# Mus musculus Cdk16 Cyclin-dependent kinase 16

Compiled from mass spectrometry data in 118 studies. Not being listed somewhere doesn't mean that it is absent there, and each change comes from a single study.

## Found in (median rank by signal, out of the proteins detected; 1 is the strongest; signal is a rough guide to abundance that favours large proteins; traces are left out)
cortical neurons; no. 1800 of 6000 (3 studies, 540 to 3000)
Hepa 1-6 cells; no. 2300 of 7800 (1 study)
thalamus; no. 2400 of 8800 (1 study)
skeletal muscle; no. 2200 of 6500 (3 studies, 1500 to 4700)
nucleus accumbens; no. 2200 of 5400 (1 study)
cultured hippocampal neurons; no. 2000 of 4400 (1 study)
cerebellum; no. 2500 of 6300 (6 studies, 300 to 4900)
heart left ventricle; no. 2300 of 5100 (1 study)
heart; no. 2600 of 6000 (3 studies, 1500 to 3700)
midbrain; no. 2400 of 5100 (1 study)
primary neurons; no. 3300 of 9200 (1 study)
hippocampal neurons; no. 3100 of 8000 (1 study)
striatum; no. 2800 of 6500 (5 studies, 2200 to 3200)
cerebral cortex; no. 2900 of 6800 (6 studies, 2100 to 3700)
kidney; no. 3200 of 8200 (3 studies, 2100 to 5400)
brain; no. 2700 of 6000 (18 studies, middle half 2100 to 3600)
testis; no. 3000 of 7200 (5 studies, 1300 to 6300)
NIH-3T3 cells; no. 2700 of 5700 (1 study)
frontal cortex; no. 2700 of 5400 (2 studies, 2500 to 2800)
small cell lung cancer cells; no. 2800 of 5700 (1 study)
spleen; no. 3400 of 8300 (2 studies, 1800 to 5000)
skin fibroblasts; no. 2800 of 5400 (1 study)
colon; no. 3800 of 9400 (2 studies, 1400 to 6100)
hypothalamus; no. 3200 of 6700 (2 studies, 1700 to 4600)
fibroblasts; no. 3500 of 7900 (1 study)
retina; no. 3500 of 7500 (2 studies, 2800 to 4200)
hippocampus; no. 2900 of 5100 (20 studies, middle half 2600 to 3300)
brown adipose tissue; no. 3000 of 5400 (2 studies, 2100 to 3800)
lung fibroblasts; no. 3500 of 7100 (1 study)
cortical astrocytes; no. 3500 of 6500 (1 study)
prefrontal cortex; no. 3600 of 6300 (2 studies, 3100 to 4100)
left ventricle; no. 3200 of 5100 (2 studies, 3100 to 3400)
diaphragm; no. 3600 of 6100 (1 study)
embryonic fibroblasts; no. 4100 of 7700 (3 studies, 2800 to 5000)
NSC-34 cells; no. 3700 of 6300 (1 study)
right atrium; no. 3500 of 5500 (1 study)
astrocytes; no. 3800 of 6100 (1 study)
cortical neurons (Mus musculus with West Nile virus); no. 3400 of 4800 (1 study)
left atrium; no. 3600 of 5500 (1 study)
forebrain; no. 4300 of 7600 (1 study)
embryonic stem cells; no. 3900 of 6100 (3 studies, 1300 to 4400)
N9 microglia; no. 4200 of 6300 (1 study)
MH22a cells; no. 4300 of 6300 (1 study)
CD8+ T cells; no. 4800 of 7700 (1 study)
spermatocytes; no. 4600 of 7000 (1 study)
adipose tissue; no. 4500 of 6500 (1 study)
kidney tubules; no. 4600 of 6600 (1 study)
round spermatids; no. 4900 of 7000 (1 study)
visceral adipose tissue; no. 5900 of 8700 (1 study)
subcutaneous adipose tissue; no. 5900 of 8700 (1 study)

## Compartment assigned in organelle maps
plasma membrane; E14TG2a cells

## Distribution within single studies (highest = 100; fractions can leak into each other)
brain 100, liver 56, kidney 39
brain 100, kidney 38, liver 27

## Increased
NP-40 soluble fraction of left ventricles of 14-17 week old mice | Rbm20 R636Q knock-in vs wild type | 1.4x (n=6)
mouse oocytes and preimplantation embryos | late 2-cell embryo vs late 1-cell embryo | quantified only in late 2-cell (n=3)
sorted male germ cells from mouse testis | round spermatids vs late diplotene spermatocytes | 2.7x (n=3)
back skin of adult mice | cligosiban vs vehicle gel, both with imiquimod | 1.6x (n=6)

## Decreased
EpCAM+ colonic epithelial cells sorted from distal colon of C57BL/6 mice | wild-type C. rodentium-attached cells (6 dpi) vs uninfected | 2x (n=3)
EpCAM+ colonic epithelial cells sorted from distal colon of C57BL/6 mice | CRM12 C. rodentium-attached cells (6 dpi) vs uninfected | 1.8x (n=3)
liver of male C57BL/6 mice | NPLC0393 vs no NPLC0393, both with CCl4 | 1.8x (n=3)
allograft tumors of mouse melanoma cells grown in C57BL/6 mice | Ndufs4 knockout vs non-targeting control | 1.4x (n=4)
back skin of adult mice | imiquimod with vehicle gel vs vehicle gel only | 1.9x (n=6)
testes of adult mice | Mov10l1 conditional knockout vs littermate control | 3.1x (n=5)
testis of six-week-old male C57 mice | NHWD870 (4 mg/kg, 3 weeks) vs untreated | 1.5x (n=3)

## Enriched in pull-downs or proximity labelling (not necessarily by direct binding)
streptavidin pull-downs of TurboID-biotinylated proteins from hippocampus-cortex of adult C57BL/6J mice expressing TurboID in neurons after 5 days of biotin in drinking water | BIN1 isoform 1-TurboID vs cytosolic TurboID proximity labeling | 4.3x (n=9)
streptavidin pull-downs of TurboID-biotinylated proteins from mouse N2a neuroblastoma cells stably expressing TurboID, labelled with 50 µM biotin for 30 min | BIN1 isoform 1-TurboID vs cytosolic TurboID proximity labeling | 7.2x (n=3)

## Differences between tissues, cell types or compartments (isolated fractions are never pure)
Mus musculus | kidney vs brain | 2.6x lower (n=2)
Mus musculus | kidney vs brain | 2.7x lower (n=2)
Mus musculus | liver vs brain | 1.8x lower (n=2)
Mus musculus | liver vs brain | 3.7x lower (n=2)

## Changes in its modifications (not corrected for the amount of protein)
S110 phosphorylation (Q04735): ULK1/ULK2 double knockout mouse embryonic fibroblasts | HBSS starvation (1 h) vs fed DMEM, in ULK1-re-expressing cells | 1.8x higher (n=5)
S110 phosphorylation (Q04735): muscle bundles of mice | compound 258 (2 h) vs vehicle (2 h) | 3.5x higher (n=5)
S110 phosphorylation (Q04735): muscle bundles of mice | compound 258 (30 min) vs vehicle (30 min) | 4.1x higher (n=5)
S110 phosphorylation (Q04735): isolated pancreatic islets of mice | norepinephrine (30 min) vs untreated | 1.6x lower (n=3)
S119 phosphorylation (Q04735): mouse 3T3-L1 adipocytes differentiated in culture | antimycin A vs untreated, both unstimulated | 1.9x lower (n=4)
S119 phosphorylation (Q04735): muscle bundles of mice | compound 258 (2 h) vs vehicle (2 h) | 1.5x higher (n=5)
S119 phosphorylation (Q04735): mouse NMuMG mammary epithelial cells stably expressing the indicated construct | Fgfr2 lacking exon 18 fused to Bicc1 vs full-length Fgfr2 fused to Bicc1 | 1.8x lower (n=3)
S138 phosphorylation (Q04735): 3T3-L1 adipocytes differentiated in culture from fibroblasts | BCNU and auranofin (2 h) vs untreated, both stimulated with insulin | 1.6x lower (n=4)
S138 phosphorylation (Q04735): cortex of 4-6 week-old mice | TrkC D240A;D242A knock-in vs wild type | 1.4x higher (n=4)
S138 phosphorylation (Q04735): cultured hippocampal neurons from mouse embryos (DIV21) | high KCl (56 mM, 5 min) vs low KCl (5.6 mM, 5 min) | 1.8x lower (n=4)
S138 phosphorylation (Q04735): hippocampus of 4-week-old mice | TrkC D240A;D242A knock-in vs wild type | 1.4x higher (n=4)
S138 phosphorylation (Q04735): muscle bundles of mice | compound 258 (2 h) vs vehicle (2 h) | 3.1x higher (n=5)
S138 phosphorylation (Q04735): muscle bundles of mice | compound 258 (30 min) vs vehicle (30 min) | 2.4x higher (n=5)
S153 phosphorylation (Q04735): mouse 3T3-L1 adipocytes differentiated in culture | antimycin A vs untreated, both insulin-stimulated | 1.8x lower (n=4)
S153 phosphorylation (Q04735): muscle bundles of mice | compound 258 (2 h) vs vehicle (2 h) | 3.4x higher (n=5)
S153 phosphorylation (Q04735): muscle bundles of mice | compound 258 (30 min) vs vehicle (30 min) | 3.7x higher (n=5)
S153 phosphorylation (Q04735): mouse NIH3T3 cell clones stably expressing human Erk1 | day 3 vs day 1 after plating, Erk1 R84H | 4x lower (n=3)
S153 phosphorylation (Q04735): mouse NMuMG mammary epithelial cells stably expressing the indicated construct | Fgfr2 lacking exon 18 fused to Bicc1 vs full-length Fgfr2 fused to Bicc1 | 1.6x lower (n=3)
T111 phosphorylation (Q04735): quiescent primary lung fibroblasts from mice, grown to confluence in culture | 32 °C vs 37 °C, both in 350 mOsm/l medium | 1.3x lower (n=2)